**Y39G10AR.8 – Protein-synthesizing GTPase in Caenorhabditis elegans**

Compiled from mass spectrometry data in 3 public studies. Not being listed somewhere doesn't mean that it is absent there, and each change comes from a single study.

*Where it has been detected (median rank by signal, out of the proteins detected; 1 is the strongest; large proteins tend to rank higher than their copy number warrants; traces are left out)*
• L4 larva: no. 360 of 6000 (1 study)
• whole body: no. 540 of 5300 (3 studies, 440 to 540)

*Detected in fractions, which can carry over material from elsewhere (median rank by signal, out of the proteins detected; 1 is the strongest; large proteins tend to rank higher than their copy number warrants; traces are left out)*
• L4 larva, mitochondria: no. 250 of 5900 (1 study)